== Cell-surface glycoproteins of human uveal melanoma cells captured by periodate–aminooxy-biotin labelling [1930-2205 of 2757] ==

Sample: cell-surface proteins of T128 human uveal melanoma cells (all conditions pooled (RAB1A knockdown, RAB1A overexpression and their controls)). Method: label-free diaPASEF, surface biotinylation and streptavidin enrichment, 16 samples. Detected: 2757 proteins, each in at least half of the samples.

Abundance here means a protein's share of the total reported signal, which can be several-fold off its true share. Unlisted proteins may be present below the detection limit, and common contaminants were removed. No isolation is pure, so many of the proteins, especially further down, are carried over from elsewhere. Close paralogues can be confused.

rank	gene	name	abundance (ppm)	seen_in
1930	ATP6V1B2	V-type proton ATPase subunit B, brain isoform	64	16/16
1931	NCKIPSD	NCK-interacting protein with SH3 domain	63	16/16
1932	IK	Protein Red	63	15/16
1933	FAM98A	Protein FAM98A	63	16/16
1934	CACNA2D2	Voltage-dependent calcium channel subunit alpha-2/delta-2	63	16/16
1935	TUBGCP4	Gamma-tubulin complex component 4	63	16/16
1936	SMARCA4	SWI/SNF-related matrix-associated actin-dependent regulator of chromatin subfamily A member 4	63	16/16
1937	CAND2	Cullin-associated NEDD8-dissociated protein 2	63	16/16
1938	PA2G4	Proliferation-associated protein 2G4	63	16/16
1939	ESYT1	Extended synaptotagmin-1	63	16/16
1940	RIC8A	Chaperone Ric-8A	63	16/16
1941	FHOD1	FH1/FH2 domain-containing protein 1	63	14/16
1942	LYPLA2	Acyl-protein thioesterase 2	63	15/16
1943	NT5C3B	7-methylguanosine phosphate-specific 5'-nucleotidase	63	16/16
1944	ACSL4	Long-chain-fatty-acid--CoA ligase 4	63	12/16
1945	ILK	Scaffold protein ILK	63	16/16
1946	PCDHGC3	Protocadherin gamma-C3	63	16/16
1947	METTL13	eEF1A lysine and N-terminal methyltransferase	63	16/16
1948	NIBAN2	Protein Niban 2	62	16/16
1949	NSUN4	5-cytosine rRNA methyltransferase NSUN4	62	15/16
1950	GSPT1	Eukaryotic peptide chain release factor GTP-binding subunit ERF3A	62	16/16
1951	TMEM147	BOS complex subunit TMEM147	62	15/16
1952	SMAP2	Stromal membrane-associated protein 2	62	15/16
1953	ALG5	Dolichyl-phosphate beta-glucosyltransferase	62	16/16
1954	POLR3B	DNA-directed RNA polymerase III subunit RPC2	62	16/16
1955	WFS1	Wolframin	62	15/16
1956	CSNK2B	Casein kinase II subunit beta	62	14/16
1957	DPYSL3	Dihydropyrimidinase-related protein 3	62	16/16
1958	GGT7	Glutathione hydrolase 7	62	16/16
1959	TTYH3	Protein tweety homolog 3	62	16/16
1960	MAPK3	Mitogen-activated protein kinase 3	62	16/16
1961	ASCC3	Activating signal cointegrator 1 complex subunit 3	62	16/16
1962	CHD1	Chromodomain-helicase-DNA-binding protein 1	62	16/16
1963	EXOC2	Exocyst complex component 2	62	16/16
1964	NUP88	Nuclear pore complex protein Nup88	62	16/16
1965	TLE1	Transducin-like enhancer protein 1	62	16/16
1966	GATD3	Glutamine amidotransferase-like class 1 domain-containing protein 3, mitochondrial	62	16/16
1967	SFPQ	Splicing factor, proline- and glutamine-rich	62	16/16
1968	CRNKL1	Crooked neck-like protein 1	62	16/16
1969	FLRT2	Leucine-rich repeat transmembrane protein FLRT2	62	15/16
1970	CLPB	Mitochondrial disaggregase	62	16/16
1971	NAPA	Alpha-soluble NSF attachment protein	61	16/16
1972	TMEM164	Transmembrane protein 164	61	16/16
1973	ANKRD52	Serine/threonine-protein phosphatase 6 regulatory ankyrin repeat subunit C	61	16/16
1974	WDR82	WD repeat-containing protein 82	61	16/16
1975	WRNIP1	ATPase WRNIP1	61	16/16
1976	UQCC1	Ubiquinol-cytochrome c reductase complex assembly factor 1	61	16/16
1977	ST13	Hsc70-interacting protein	61	15/16
1978	STXBP1	Syntaxin-binding protein 1	61	16/16
1979	INTS7	Integrator complex subunit 7	61	16/16
1980	TRMT1L	tRNA (guanine(27)-N(2))-dimethyltransferase	61	14/16
1981	CDC73	Parafibromin	61	16/16
1982	SEMA6D	Semaphorin-6D	61	16/16
1983	UBE3A	Ubiquitin-protein ligase E3A	61	16/16
1984	LACTB2	Endoribonuclease LACTB2	61	16/16
1985	RNF40	E3 ubiquitin-protein ligase BRE1B	61	16/16
1986	NASP	Nuclear autoantigenic sperm protein	61	16/16
1987	SNX9	Sorting nexin-9	61	16/16
1988	SDHC	Succinate dehydrogenase cytochrome b560 subunit, mitochondrial	61	16/16
1989	AQR	RNA helicase aquarius	61	16/16
1990	PRRT3	Proline-rich transmembrane protein 3	61	16/16
1991	COG4	Conserved oligomeric Golgi complex subunit 4	61	15/16
1992	MARK2	Serine/threonine-protein kinase MARK2	60	15/16
1993	BCOR	BCL-6 corepressor	60	16/16
1994	TMEM63C	Osmosensitive cation channel TMEM63C	60	16/16
1995	MMTAG2	Multiple myeloma tumor-associated protein 2	60	16/16
1996	ITM2B	Integral membrane protein 2B	60	16/16
1997	RARS2	Probable arginine--tRNA ligase, mitochondrial	60	16/16
1998	PIGT	GPI-anchor transamidase component PIGT	60	15/16
1999	COPS6	COP9 signalosome complex subunit 6	60	15/16
2000	PRKAA1	5'-AMP-activated protein kinase catalytic subunit alpha-1	60	16/16
2001	SUGT1	Protein SGT1 homolog	60	16/16
2002	CIAPIN1	Anamorsin	60	16/16
2003	PSMD4	26S proteasome non-ATPase regulatory subunit 4	60	16/16
2004	SESN2	Sestrin-2	60	15/16
2005	ORC4	Origin recognition complex subunit 4	60	16/16
2006	ADI1	Acireductone dioxygenase	60	16/16
2007	TBC1D4	TBC1 domain family member 4	60	16/16
2008	MRPL3	Large ribosomal subunit protein uL3m	60	16/16
2009	ACBD3	Golgi resident protein GCP60	60	16/16
2010	GTPBP1	GTP-binding protein 1	60	16/16
2011	RRP12	RRP12-like protein	60	16/16
2012	MPP2	MAGUK p55 subfamily member 2	60	16/16
2013	COPS7B	COP9 signalosome complex subunit 7b	60	15/16
2014	CELSR3	Cadherin EGF LAG seven-pass G-type receptor 3	60	16/16
2015	FAT4	Protocadherin Fat 4	60	16/16
2016	FLT1	Vascular endothelial growth factor receptor 1	59	15/16
2017	AFG2B	ATPase family gene 2 protein homolog B	59	16/16
2018	BAIAP2L1	BAR/IMD domain-containing adapter protein 2-like 1	59	16/16
2019	SEC23A	Protein transport protein Sec23A	59	15/16
2020	RPS6KA1	Ribosomal protein S6 kinase alpha-1	59	15/16
2021	GOLGB1	Golgin subfamily B member 1	59	15/16
2022	YLPM1	YLP motif-containing protein 1	59	16/16
2023	CAMK2G	Calcium/calmodulin-dependent protein kinase type II subunit gamma	59	16/16
2024	SARS2	Serine--tRNA ligase, mitochondrial	59	16/16
2025	EXOSC1	Exosome complex component CSL4	59	16/16
2026	MARS2	Methionine--tRNA ligase, mitochondrial	59	16/16
2027	RPAP2	Putative RNA polymerase II subunit B1 CTD phosphatase RPAP2	59	16/16
2028	TBK1	Serine/threonine-protein kinase TBK1	59	15/16
2029	ARPC1B	Actin-related protein 2/3 complex subunit 1B	59	13/16
2030	ANKHD1	Ankyrin repeat and KH domain-containing protein 1	59	11/16
2031	YTHDF1	YTH domain-containing family protein 1	59	12/16
2032	MAP2K2	Dual specificity mitogen-activated protein kinase kinase 2	59	16/16
2033	ASCC2	Activating signal cointegrator 1 complex subunit 2	59	15/16
2034	VDAC1	Non-selective voltage-gated ion channel VDAC1	59	16/16
2035	FAM120A	Constitutive coactivator of PPAR-gamma-like protein 1	59	16/16
2036	COG5	Conserved oligomeric Golgi complex subunit 5	59	16/16
2037	NAA35	N-alpha-acetyltransferase 35, NatC auxiliary subunit	59	14/16
2038	UFSP2	Ufm1-specific protease 2	59	16/16
2039	VPS45	Vacuolar protein sorting-associated protein 45	59	15/16
2040	PLPBP	Pyridoxal phosphate homeostasis protein	59	15/16
2041	AFDN	Afadin	59	16/16
2042	MSMO1	Methylsterol monooxygenase 1	58	16/16
2043	TPM3	Tropomyosin alpha-3 chain	58	16/16
2044	UPF2	Regulator of nonsense transcripts 2	58	16/16
2045	CDK7	Cyclin-dependent kinase 7	58	16/16
2046	BRD3	Bromodomain-containing protein 3	58	10/16
2047	LRRC8B	Volume-regulated anion channel subunit LRRC8B	58	16/16
2048	RAP1GDS1	Rap1 GTPase-GDP dissociation stimulator 1	58	16/16
2049	EIF2B2	Translation initiation factor eIF2B subunit beta	58	16/16
2050	HGH1	Protein HGH1 homolog	58	15/16
2051	M6PR	Cation-dependent mannose-6-phosphate receptor	58	15/16
2052	EFHD2	EF-hand domain-containing protein D2	58	16/16
2053	SAFB	Scaffold attachment factor B1	58	15/16
2054	AFG2A	ATPase family gene 2 protein homolog A	58	16/16
2055	NPLOC4	Nuclear protein localization protein 4 homolog	58	15/16
2056	USP8	Ubiquitin carboxyl-terminal hydrolase 8	58	16/16
2057	HLTF	Helicase-like transcription factor	58	15/16
2058	MED23	Mediator of RNA polymerase II transcription subunit 23	58	16/16
2059	RTN4R	Reticulon-4 receptor	58	15/16
2060	EIF2D	Eukaryotic translation initiation factor 2D	57	16/16
2061	ANAPC1	Anaphase-promoting complex subunit 1	57	16/16
2062	DAZAP1	DAZ-associated protein 1	57	16/16
2063	ADAM22	Disintegrin and metalloproteinase domain-containing protein 22	57	16/16
2064	MGRN1	E3 ubiquitin-protein ligase MGRN1	57	16/16
2065	MAP3K4	Mitogen-activated protein kinase kinase kinase 4	57	14/16
2066	MAPKAPK2	MAP kinase-activated protein kinase 2	57	15/16
2067	ZC3HAV1	Zinc finger CCCH-type antiviral protein 1	57	16/16
2068	VPS35L	VPS35 endosomal protein-sorting factor-like	57	16/16
2069	SULF2	Extracellular sulfatase Sulf-2	57	16/16
2070	NID2	Nidogen-2	57	12/16
2071	JMJD6	Bifunctional arginine demethylase and lysyl-hydroxylase JMJD6	57	14/16
2072	SNX6	Sorting nexin-6	57	15/16
2073	ADAM11	Disintegrin and metalloproteinase domain-containing protein 11	57	16/16
2074	RELT	Tumor necrosis factor receptor superfamily member 19L	57	15/16
2075	TSNAX	Translin-associated protein X	56	16/16
2076	CDC16	Cell division cycle protein 16 homolog	56	15/16
2077	ARMC6	Armadillo repeat-containing protein 6	56	15/16
2078	SNRPA1	U2 small nuclear ribonucleoprotein A'	56	15/16
2079	CLCN7	H(+)/Cl(-) exchange transporter 7	56	16/16
2080	UQCR10	Cytochrome b-c1 complex subunit 9	56	16/16
2081	ARFIP1	Arfaptin-1	56	14/16
2082	SEC16A	Protein transport protein Sec16A	56	16/16
2083	CNOT3	CCR4-NOT transcription complex subunit 3	56	14/16
2084	PRKAR2A	cAMP-dependent protein kinase type II-alpha regulatory subunit	56	16/16
2085	ABCB10	ATP-binding cassette sub-family B member 10, mitochondrial	56	16/16
2086	ETFDH	Electron transfer flavoprotein-ubiquinone oxidoreductase, mitochondrial	56	15/16
2087	RAB34	Ras-related protein Rab-34	56	16/16
2088	GTPBP3	5-taurinomethyluridine-[tRNA] synthase subunit GTPB3, mitochondrial	56	15/16
2089	HS6ST2	Heparan-sulfate 6-O-sulfotransferase 2	56	16/16
2090	ADGRA2	Adhesion G protein-coupled receptor A2	56	12/16
2091	PDK3	[Pyruvate dehydrogenase (acetyl-transferring)] kinase isozyme 3, mitochondrial	55	16/16
2092	ADAR	Double-stranded RNA-specific adenosine deaminase	55	14/16
2093	WNK1	Serine/threonine-protein kinase WNK1	55	16/16
2094	PPIL4	Peptidyl-prolyl cis-trans isomerase-like 4	55	16/16
2095	NEK7	Serine/threonine-protein kinase Nek7	55	15/16
2096	SMARCD2	SWI/SNF-related matrix-associated actin-dependent regulator of chromatin subfamily D member 2	55	14/16
2097	MRPL20	Large ribosomal subunit protein bL20m	55	16/16
2098	RTRAF	RNA transcription, translation and transport factor protein	55	16/16
2099	CXCR4	C-X-C chemokine receptor type 4	55	16/16
2100	NCOR2	Nuclear receptor corepressor 2	55	16/16
2101	MPI	Mannose-6-phosphate isomerase	55	16/16
2102	GPAA1	GPI-anchor transamidase component GPAA1	55	16/16
2103	KDSR	3-ketodihydrosphingosine reductase	55	16/16
2104	TBCC	Tubulin-specific chaperone C	55	16/16
2105	LGALS3BP	Galectin-3-binding protein	55	15/16
2106	HAUS5	HAUS augmin-like complex subunit 5	55	16/16
2107	L2HGDH	L-2-hydroxyglutarate dehydrogenase, mitochondrial	55	16/16
2108	ALDH3A2	Aldehyde dehydrogenase family 3 member A2	55	16/16
2109	PGRMC2	Membrane-associated progesterone receptor component 2	55	16/16
2110	SPTLC2	Serine palmitoyltransferase 2	55	16/16
2111	C8orf33	UPF0488 protein C8orf33	55	16/16
2112	ABHD16A	Phosphatidylserine lipase ABHD16A	55	16/16
2113	UBE4A	Ubiquitin conjugation factor E4 A	55	15/16
2114	TRAPPC4	Trafficking protein particle complex subunit 4	55	16/16
2115	TARBP1	tRNA (guanosine(18)-2'-O)-methyltransferase TARBP1	55	16/16
2116	POLD2	DNA polymerase delta subunit 2	55	16/16
2117	HNRNPL	Heterogeneous nuclear ribonucleoprotein L	55	16/16
2118	EIF3I	Eukaryotic translation initiation factor 3 subunit I	55	16/16
2119	POLE	DNA polymerase epsilon catalytic subunit A	54	16/16
2120	PRPF31	U4/U6 small nuclear ribonucleoprotein Prp31	54	16/16
2121	TRIP6	Thyroid receptor-interacting protein 6	54	16/16
2122	SULT1A1	Sulfotransferase 1A1	54	15/16
2123	FECH	Ferrochelatase, mitochondrial	54	16/16
2124	MYO1C	Unconventional myosin-Ic	54	16/16
2125	DHX36	ATP-dependent DNA/RNA helicase DHX36	54	16/16
2126	CORO7	Coronin-7	54	16/16
2127	SCO2	Protein SCO2 homolog, mitochondrial	54	16/16
2128	MAPRE2	Microtubule-associated protein RP/EB family member 2	54	16/16
2129	NUDT16L1	Tudor-interacting repair regulator protein	54	16/16
2130	SLC43A1	Large neutral amino acids transporter small subunit 3	54	16/16
2131	TMEM165	Putative divalent cation/proton antiporter TMEM165	54	16/16
2132	RETSAT	All-trans-retinol 13,14-reductase	54	15/16
2133	RIOX2	Ribosomal oxygenase 2	54	15/16
2134	LSM12	Protein LSM12	54	16/16
2135	OLA1	Obg-like ATPase 1	53	16/16
2136	MRPL45	Large ribosomal subunit protein mL45	53	15/16
2137	ACAT2	Acetyl-CoA acetyltransferase, cytosolic	53	16/16
2138	PPFIA1	Liprin-alpha-1	53	14/16
2139	PNP	Purine nucleoside phosphorylase	53	14/16
2140	EGFLAM	Pikachurin	53	16/16
2141	OSBP	Oxysterol-binding protein 1	53	16/16
2142	CRTAP	Cartilage-associated protein	53	16/16
2143	PPP4R3A	Serine/threonine-protein phosphatase 4 regulatory subunit 3A	53	16/16
2144	GPR176	G-protein coupled receptor 176	53	16/16
2145	NOP14	Nucleolar protein 14	53	16/16
2146	CCDC6	Coiled-coil domain-containing protein 6	53	14/16
2147	AGAP3	Arf-GAP with GTPase, ANK repeat and PH domain-containing protein 3	53	16/16
2148	OGDH	2-oxoglutarate dehydrogenase complex component E1	53	16/16
2149	SLC12A4	Solute carrier family 12 member 4	53	16/16
2150	USP15	Ubiquitin carboxyl-terminal hydrolase 15	53	16/16
2151	JAK1	Tyrosine-protein kinase JAK1	53	15/16
2152	SETD1A	Histone-lysine N-methyltransferase SETD1A	53	16/16
2153	CCNB2	G2/mitotic-specific cyclin-B2	53	15/16
2154	HARS1	Histidine--tRNA ligase, cytoplasmic	53	16/16
2155	YWHAE	14-3-3 protein epsilon	53	16/16
2156	RHOA	Transforming protein RhoA	53	15/16
2157	ICAM5	Intercellular adhesion molecule 5	53	16/16
2158	ERBB4	Receptor tyrosine-protein kinase erbB-4	53	16/16
2159	ARHGEF7	Rho guanine nucleotide exchange factor 7	53	16/16
2160	SDCBP	Syntenin-1	52	16/16
2161	WDR70	WD repeat-containing protein 70	52	16/16
2162	CHST14	Carbohydrate sulfotransferase 14	52	16/16
2163	RIPK1	Receptor-interacting serine/threonine-protein kinase 1	52	16/16
2164	CWC22	Pre-mRNA-splicing factor CWC22 homolog	52	16/16
2165	NEMP1	Nuclear envelope integral membrane protein 1	52	15/16
2166	APPL1	DCC-interacting protein 13-alpha	52	16/16
2167	UBE2V1	Ubiquitin-conjugating enzyme E2 variant 1	52	16/16
2168	SFXN2	Sideroflexin-2	52	16/16
2169	DDX39A	ATP-dependent RNA helicase DDX39A	52	16/16
2170	MED1	Mediator of RNA polymerase II transcription subunit 1	52	16/16
2171	MRPS5	Small ribosomal subunit protein uS5m	52	16/16
2172	RRAGB/RRAGA	Ras-related GTP-binding protein B	52	16/16
2173	PSME1	Proteasome activator complex subunit 1	52	16/16
2174	PIK3C2A	Phosphatidylinositol 4-phosphate 3-kinase C2 domain-containing subunit alpha	52	13/16
2175	DDX28	Probable ATP-dependent RNA helicase DDX28	51	15/16
2176	STAT3	Signal transducer and activator of transcription 3	51	15/16
2177	EXD2	Exonuclease 3'-5' domain-containing protein 2	51	16/16
2178	RAF1	RAF proto-oncogene serine/threonine-protein kinase	51	12/16
2179	PRC1	Protein regulator of cytokinesis 1	51	16/16
2180	DDX41	Probable ATP-dependent RNA helicase DDX41	51	14/16
2181	TMEM126B	Complex I assembly factor TMEM126B, mitochondrial	51	15/16
2182	LARP7	La-related protein 7	51	16/16
2183	ARG1	Arginase-1	51	16/16
2184	WDR48	WD repeat-containing protein 48	51	16/16
2185	DNAJB6	DnaJ homolog subfamily B member 6	51	14/16
2186	DDX47	Probable ATP-dependent RNA helicase DDX47	51	14/16
2187	FBXW11	F-box/WD repeat-containing protein 11	51	15/16
2188	CDK5RAP1	Mitochondrial tRNA methylthiotransferase CDK5RAP1	51	16/16
2189	SETSIP/SET	Protein SETSIP	51	10/16
2190	RBM26	RNA-binding protein 26	51	15/16
2191	SNX5	Sorting nexin-5	51	16/16
2192	UCHL3	Ubiquitin carboxyl-terminal hydrolase isozyme L3	51	15/16
2193	LSM14A	Protein LSM14 homolog A	51	16/16
2194	GNL3L	Guanine nucleotide-binding protein-like 3-like protein	51	16/16
2195	SKIC3	Superkiller complex protein 3	51	16/16
2196	DYM	Dymeclin	51	16/16
2197	ZC3H11A	Zinc finger CCCH domain-containing protein 11A	50	14/16
2198	PTK2	Focal adhesion kinase 1	50	15/16
2199	GATAD2B	Transcriptional repressor p66-beta	50	16/16
2200	LARP4B	La-related protein 4B	50	15/16
2201	NUP160	Nuclear pore complex protein Nup160	50	16/16
2202	ADGRG2	Adhesion G-protein coupled receptor G2	50	16/16
2203	SMARCAD1	SWI/SNF-related matrix-associated actin-dependent regulator of chromatin subfamily A containing DEAD/H box 1	50	14/16
2204	MOB1B/MOB1A	MOB kinase activator 1B	50	15/16
2205	SQSTM1	Sequestosome-1	50	15/16